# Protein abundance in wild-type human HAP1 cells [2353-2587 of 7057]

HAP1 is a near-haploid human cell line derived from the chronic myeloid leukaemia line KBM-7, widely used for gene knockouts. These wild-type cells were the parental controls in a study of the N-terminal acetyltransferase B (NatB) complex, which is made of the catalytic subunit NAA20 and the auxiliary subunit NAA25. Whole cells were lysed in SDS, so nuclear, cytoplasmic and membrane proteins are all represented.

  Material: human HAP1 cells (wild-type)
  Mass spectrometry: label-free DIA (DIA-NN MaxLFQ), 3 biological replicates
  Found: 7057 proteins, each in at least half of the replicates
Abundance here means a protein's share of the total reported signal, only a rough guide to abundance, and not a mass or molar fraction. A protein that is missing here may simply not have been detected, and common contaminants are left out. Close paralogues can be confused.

2353. RAD50 – DNA repair protein RAD50  50 ppm
2354. OXA1L – Mitochondrial inner membrane protein OXA1L  50 ppm
2355. SUMF2 – Inactive C-alpha-formylglycine-generating enzyme 2  50 ppm
2356. MIPEP – Mitochondrial intermediate peptidase  50 ppm
2357. PTPN9 – Tyrosine-protein phosphatase non-receptor type 9  50 ppm
2358. SLC44A1 – Choline transporter-like protein 1  50 ppm
2359. LEMD3 – Inner nuclear membrane protein Man1  50 ppm
2360. DIMT1 – Dimethyladenosine transferase  50 ppm
2361. ATL3 – Atlastin-3  50 ppm
2362. FUNDC2 – FUN14 domain-containing protein 2  50 ppm
2363. DDI2 – Protein DDI1 homolog 2  50 ppm
2364. TSR2 – Pre-rRNA-processing protein TSR2 homolog  50 ppm
2365. DHRS4 – Dehydrogenase/reductase SDR family member 4  50 ppm
2366. TNS3 – Tensin-3  50 ppm
2367. AK4 – Adenylate kinase 4, mitochondrial  50 ppm
2368. PPIL3 – Peptidyl-prolyl cis-trans isomerase-like 3  50 ppm
2369. PLRG1 – Pleiotropic regulator 1  50 ppm
2370. SLC25A16 – Solute carrier family 25 member 16  50 ppm
2371. LAMTOR3 – Ragulator complex protein LAMTOR3  50 ppm
2372. DHX8 – ATP-dependent RNA helicase DHX8  50 ppm
2373. FECH – Ferrochelatase, mitochondrial  50 ppm
2374. HECTD1 – E3 ubiquitin-protein ligase HECTD1  50 ppm
2375. DRAP1 – Dr1-associated corepressor  50 ppm
2376. SLC12A2 – Solute carrier family 12 member 2  50 ppm
2377. SURF1 – Surfeit locus protein 1  50 ppm
2378. L2HGDH – L-2-hydroxyglutarate dehydrogenase, mitochondrial  50 ppm
2379. UBXN4 – UBX domain-containing protein 4  50 ppm
2380. LIN7A – Protein lin-7 homolog A  50 ppm
2381. RIOX1 – Ribosomal oxygenase 1  50 ppm
2382. RAPGEF6 – Rap guanine nucleotide exchange factor 6  50 ppm
2383. NAXE – NAD(P)H-hydrate epimerase  50 ppm
2384. BDH1 – D-beta-hydroxybutyrate dehydrogenase, mitochondrial  50 ppm
2385. MAP3K5 – Mitogen-activated protein kinase kinase kinase 5  50 ppm
2386. NFYC – Nuclear transcription factor Y subunit gamma  49 ppm
2387. GATM – Glycine amidinotransferase, mitochondrial  49 ppm
2388. FAM50A – Protein FAM50A  49 ppm
2389. MMGT1 – ER membrane protein complex subunit 5  49 ppm
2390. LARP4B – La-related protein 4B  49 ppm
2391. VBP1 – Prefoldin subunit 3  49 ppm
2392. HRAS – GTPase HRas  49 ppm
2393. QDPR – Dihydropteridine reductase  49 ppm
2394. AP3S1 – AP-3 complex subunit sigma-1  49 ppm
2395. CDK7 – Cyclin-dependent kinase 7  49 ppm
2396. GNAO1 – Guanine nucleotide-binding protein G(o) subunit alpha  49 ppm
2397. CWC15 – Spliceosome-associated protein CWC15 homolog  49 ppm
2398. MRPS10 – Small ribosomal subunit protein uS10m  49 ppm
2399. ELAVL2 – ELAV-like protein 2  49 ppm
2400. TASOR – Protein TASOR  49 ppm
2401. RBBP5 – Retinoblastoma-binding protein 5  49 ppm
2402. ITGAV – Integrin alpha-V  49 ppm
2403. POLR1F – DNA-directed RNA polymerase I subunit RPA43  49 ppm
2404. HEBP1 – Heme-binding protein 1  49 ppm
2405. TRMT1L – tRNA (guanine(27)-N(2))-dimethyltransferase  49 ppm
2406. TMEM30A – Cell cycle control protein 50A  49 ppm
2407. ACTL6B/ACTL6A – Actin-like protein 6B  49 ppm
2408. LRWD1 – Leucine-rich repeat and WD repeat-containing protein 1  49 ppm
2409. ZNF346 – Zinc finger protein 346  49 ppm
2410. ZNF148 – Zinc finger protein 148  49 ppm
2411. PACSIN3 – Protein kinase C and casein kinase substrate in neurons protein 3  49 ppm
2412. TIMELESS – Protein timeless homolog  49 ppm
2413. ESF1 – ESF1 homolog  49 ppm
2414. SMS – Spermine synthase  49 ppm
2415. DDAH1 – N(G),N(G)-dimethylarginine dimethylaminohydrolase 1  49 ppm
2416. PRCP – Lysosomal Pro-X carboxypeptidase  49 ppm
2417. RBM15 – RNA-binding protein 15  49 ppm
2418. CIAO1 – Probable cytosolic iron-sulfur protein assembly protein CIAO1  49 ppm
2419. BABAM2 – BRISC and BRCA1-A complex member 2  48 ppm
2420. VRK2 – Serine/threonine-protein kinase VRK2  48 ppm
2421. ASH2L – Set1/Ash2 histone methyltransferase complex subunit ASH2  48 ppm
2422. RBMS1 – RNA-binding motif, single-stranded-interacting protein 1  48 ppm
2423. SLC35B2 – Adenosine 3'-phospho 5'-phosphosulfate transporter 1  48 ppm
2424. CGGBP1 – CGG triplet repeat-binding protein 1  48 ppm
2425. NAMPT – Nicotinamide phosphoribosyltransferase  48 ppm
2426. PPP6R3 – Serine/threonine-protein phosphatase 6 regulatory subunit 3  48 ppm
2427. PPHLN1 – Periphilin-1  48 ppm
2428. XPOT – Exportin-T  48 ppm
2429. ARGLU1 – Arginine and glutamate-rich protein 1  48 ppm
2430. SPG7 – Mitochondrial inner membrane m-AAA protease component paraplegin  48 ppm
2431. CLSPN – Claspin  48 ppm
2432. UTP15 – U3 small nucleolar RNA-associated protein 15 homolog  48 ppm
2433. NECAP1 – Adaptin ear-binding coat-associated protein 1  48 ppm
2434. RBM4 – RNA-binding protein 4  48 ppm
2435. TFIP11 – Tuftelin-interacting protein 11  48 ppm
2436. DNAAF5 – Dynein axonemal assembly factor 5  48 ppm
2437. TAF9/TAF9B – Transcription initiation factor TFIID subunit 9  48 ppm
2438. CENPF – Centromere protein F  48 ppm
2439. CAND2 – Cullin-associated NEDD8-dissociated protein 2  48 ppm
2440. RAI14 – Ankycorbin  48 ppm
2441. ADAM9 – Disintegrin and metalloproteinase domain-containing protein 9  48 ppm
2442. SRP54 – Signal recognition particle subunit SRP54  48 ppm
2443. TMED4 – Transmembrane emp24 domain-containing protein 4  48 ppm
2444. PLD3 – 5'-3' exonuclease PLD3  48 ppm
2445. GFPT2/GFPT1 – Glutamine--fructose-6-phosphate aminotransferase [isomerizing] 2  48 ppm
2446. DENR – Density-regulated protein  48 ppm
2447. RBM6 – RNA-binding protein 6  48 ppm
2448. HDGFL2 – Hepatoma-derived growth factor-related protein 2  48 ppm
2449. CHD1 – Chromodomain-helicase-DNA-binding protein 1  48 ppm
2450. PUS7 – Pseudouridylate synthase 7 homolog  48 ppm
2451. POLG – DNA polymerase subunit gamma-1  47 ppm
2452. COPS6 – COP9 signalosome complex subunit 6  47 ppm
2453. ILKAP – Integrin-linked kinase-associated serine/threonine phosphatase 2C  47 ppm
2454. UBE2R2 – Ubiquitin-conjugating enzyme E2 R2  47 ppm
2455. SMARCC2 – SWI/SNF complex subunit SMARCC2  47 ppm
2456. SMIM12 – Small integral membrane protein 12  47 ppm
2457. PSME2 – Proteasome activator complex subunit 2  47 ppm
2458. RNF5 – E3 ubiquitin-protein ligase RNF5  47 ppm
2459. LIG3 – DNA ligase 3  47 ppm
2460. NRAS/HRAS – GTPase NRas  47 ppm
2461. CUL2 – Cullin-2  47 ppm
2462. ATAD2B – ATPase family AAA domain-containing protein 2B  47 ppm
2463. NHLRC2 – NHL repeat-containing protein 2  47 ppm
2464. SREK1 – Splicing regulatory glutamine/lysine-rich protein 1  47 ppm
2465. ECSIT – Evolutionarily conserved signaling intermediate in Toll pathway, mitochondrial  47 ppm
2466. RABL3 – Rab-like protein 3  47 ppm
2467. GOLPH3 – Golgi phosphoprotein 3  47 ppm
2468. PRPF38A – Pre-mRNA-splicing factor 38A  47 ppm
2469. ANAPC16 – Anaphase-promoting complex subunit 16  47 ppm
2470. NPC1 – NPC intracellular cholesterol transporter 1  47 ppm
2471. GTF2H3 – General transcription factor IIH subunit 3  47 ppm
2472. TWF1 – Twinfilin-1  47 ppm
2473. GEMIN4 – Gem-associated protein 4  47 ppm
2474. MMTAG2 – Multiple myeloma tumor-associated protein 2  47 ppm
2475. VPS13C – Intermembrane lipid transfer protein VPS13C  47 ppm
2476. ESS2 – Splicing factor ESS-2 homolog  47 ppm
2477. PFDN4 – Prefoldin subunit 4  47 ppm
2478. ERAP1 – Endoplasmic reticulum aminopeptidase 1  47 ppm
2479. PPP4R2 – Serine/threonine-protein phosphatase 4 regulatory subunit 2  47 ppm
2480. UBE2T – Ubiquitin-conjugating enzyme E2 T  47 ppm
2481. MCTS1 – Malignant T-cell-amplified sequence 1  47 ppm
2482. ATP6V1H – V-type proton ATPase subunit H  47 ppm
2483. TMEM11 – Transmembrane protein 11, mitochondrial  47 ppm
2484. BRAP – BRCA1-associated protein  47 ppm
2485. DAB2IP – Disabled homolog 2-interacting protein  47 ppm
2486. RPRD1A – Regulation of nuclear pre-mRNA domain-containing protein 1A  47 ppm
2487. GNB4 – Guanine nucleotide-binding protein subunit beta-4  47 ppm
2488. IMPA1 – Inositol monophosphatase 1  46 ppm
2489. SF3B5 – Splicing factor 3B subunit 5  46 ppm
2490. HERVK_113/ERVK-24 – Endogenous retrovirus group K member 113 Gag polyprotein  46 ppm
2491. RRAS2 – Ras-related protein R-Ras2  46 ppm
2492. LIG1 – DNA ligase 1  46 ppm
2493. CWC27 – Spliceosome-associated protein CWC27 homolog  46 ppm
2494. RHOG – Rho-related GTP-binding protein RhoG  46 ppm
2495. MRPS30 – Large ribosomal subunit protein mL65  46 ppm
2496. SERPINB9 – Serpin B9  46 ppm
2497. VTA1 – Vacuolar protein sorting-associated protein VTA1 homolog  46 ppm
2498. MRPL53 – Large ribosomal subunit protein mL53  46 ppm
2499. XPC – DNA repair protein complementing XP-C cells  46 ppm
2500. FN3K – Fructosamine-3-kinase  46 ppm
2501. CTSC – Dipeptidyl peptidase 1  46 ppm
2502. AP1B1 – AP-1 complex subunit beta-1  46 ppm
2503. GUF1 – Translation factor GUF1, mitochondrial  46 ppm
2504. INTS4 – Integrator complex subunit 4  46 ppm
2505. MFAP1 – Microfibrillar-associated protein 1  46 ppm
2506. UBA6 – Ubiquitin-like modifier-activating enzyme 6  46 ppm
2507. RRP7A – Ribosomal RNA-processing protein 7 homolog A  46 ppm
2508. RETSAT – All-trans-retinol 13,14-reductase  46 ppm
2509. MPHOSPH8 – M-phase phosphoprotein 8  46 ppm
2510. STX18 – Syntaxin-18  46 ppm
2511. INTS2 – Integrator complex subunit 2  46 ppm
2512. DUSP23 – Dual specificity protein phosphatase 23  46 ppm
2513. RAB23 – Ras-related protein Rab-23  46 ppm
2514. CDC40 – Pre-mRNA-processing factor 17  46 ppm
2515. PICALM – Phosphatidylinositol-binding clathrin assembly protein  46 ppm
2516. ZC3HC1 – Zinc finger C3HC-type protein 1  46 ppm
2517. CWC22 – Pre-mRNA-splicing factor CWC22 homolog  46 ppm
2518. DNAJC10 – DnaJ homolog subfamily C member 10  45 ppm
2519. NCSTN – Nicastrin  45 ppm
2520. SRBD1 – S1 RNA-binding domain-containing protein 1  45 ppm
2521. TMT1A – Thiol S-methyltransferase TMT1A  45 ppm
2522. ATG2B – Autophagy-related protein 2 homolog B  45 ppm
2523. NELFA – Negative elongation factor A  45 ppm
2524. GSS – Glutathione synthetase  45 ppm
2525. PTPMT1 – Phosphatidylglycerophosphatase and protein-tyrosine phosphatase 1  45 ppm
2526. PSMG2 – Proteasome assembly chaperone 2  45 ppm
2527. AGTRAP – Type-1 angiotensin II receptor-associated protein  45 ppm
2528. ZNF91 – Zinc finger protein 91  45 ppm, detected in 2 of 3
2529. FAM120A – Constitutive coactivator of PPAR-gamma-like protein 1  45 ppm
2530. CPNE1 – Copine-1  45 ppm
2531. PDK3 – [Pyruvate dehydrogenase (acetyl-transferring)] kinase isozyme 3, mitochondrial  45 ppm
2532. TMEM230 – Transmembrane protein 230  45 ppm
2533. SLX9 – Ribosome biogenesis protein SLX9 homolog  45 ppm
2534. GFM2 – Ribosome-releasing factor 2, mitochondrial  45 ppm
2535. MED16 – Mediator of RNA polymerase II transcription subunit 16  45 ppm
2536. MVD – Diphosphomevalonate decarboxylase  45 ppm
2537. TTI1 – TELO2-interacting protein 1 homolog  45 ppm
2538. POGLUT1 – Protein O-glucosyltransferase 1  45 ppm
2539. MCMBP – Mini-chromosome maintenance complex-binding protein  45 ppm
2540. KATNA1 – Katanin p60 ATPase-containing subunit A1  45 ppm
2541. MMS19 – MMS19 nucleotide excision repair protein homolog  45 ppm
2542. CRK – Adapter molecule crk  45 ppm
2543. SDF4 – 45 kDa calcium-binding protein  45 ppm
2544. PSAP – Prosaposin  45 ppm
2545. FOXK1 – Forkhead box protein K1  45 ppm
2546. PRKCI – Protein kinase C iota type  45 ppm
2547. ACSS1 – Acetyl-coenzyme A synthetase 2-like, mitochondrial  45 ppm
2548. RBMX2 – RNA-binding motif protein, X-linked 2  45 ppm
2549. SLC25A20 – Mitochondrial carnitine/acylcarnitine carrier protein  45 ppm
2550. WDR6 – tRNA (34-2'-O)-methyltransferase regulator WDR6  45 ppm
2551. MRPL3 – Large ribosomal subunit protein uL3m  45 ppm
2552. FAHD2A – Oxaloacetate tautomerase FAHD2A, mitochondrial  45 ppm
2553. MFN2 – Mitofusin-2  45 ppm
2554. GTSE1 – G2 and S phase-expressed protein 1  45 ppm
2555. XPO7 – Exportin-7  45 ppm
2556. AP1G1 – AP-1 complex subunit gamma-1  45 ppm
2557. NDUFAF7 – Protein arginine methyltransferase NDUFAF7, mitochondrial  45 ppm
2558. SORD – Sorbitol dehydrogenase  45 ppm
2559. PRC1 – Protein regulator of cytokinesis 1  45 ppm
2560. CNOT7 – CCR4-NOT transcription complex subunit 7  45 ppm
2561. TERF2IP – Telomeric repeat-binding factor 2-interacting protein 1  45 ppm
2562. KIAA2013 – Uncharacterized protein KIAA2013  45 ppm
2563. CHMP5 – Charged multivesicular body protein 5  45 ppm
2564. HTATSF1 – 17S U2 SnRNP complex component HTATSF1  45 ppm
2565. RRAGA – Ras-related GTP-binding protein A  44 ppm
2566. ZC3H18 – Zinc finger CCCH domain-containing protein 18  44 ppm
2567. GOLIM4 – Golgi integral membrane protein 4  44 ppm
2568. NAGA – Alpha-N-acetylgalactosaminidase  44 ppm
2569. CCND3 – G1/S-specific cyclin-D3  44 ppm
2570. TUBGCP3 – Gamma-tubulin complex component 3  44 ppm
2571. GLE1 – mRNA export factor GLE1  44 ppm
2572. ATP9A – Probable phospholipid-transporting ATPase IIA  44 ppm
2573. PLCG1 – 1-phosphatidylinositol 4,5-bisphosphate phosphodiesterase gamma-1  44 ppm
2574. SUZ12 – Polycomb protein SUZ12  44 ppm
2575. PGM1 – Phosphoglucomutase-1  44 ppm
2576. PLCL2 – Inactive phospholipase C-like protein 2  44 ppm
2577. KANSL3 – KAT8 regulatory NSL complex subunit 3  44 ppm
2578. BUD31 – Protein BUD31 homolog  44 ppm
2579. SAMD1 – Sterile alpha motif domain-containing protein 1  44 ppm
2580. NUDCD1 – NudC domain-containing protein 1  44 ppm
2581. ITM2A – Integral membrane protein 2A  44 ppm
2582. HEATR3 – HEAT repeat-containing protein 3  44 ppm
2583. POGLUT2 – Protein O-glucosyltransferase 2  44 ppm
2584. XXYLT1 – Xyloside xylosyltransferase 1  44 ppm
2585. MSMO1 – Methylsterol monooxygenase 1  44 ppm
2586. KIF2A – Kinesin-like protein KIF2A  44 ppm
2587. SDAD1 – Protein SDA1 homolog  44 ppm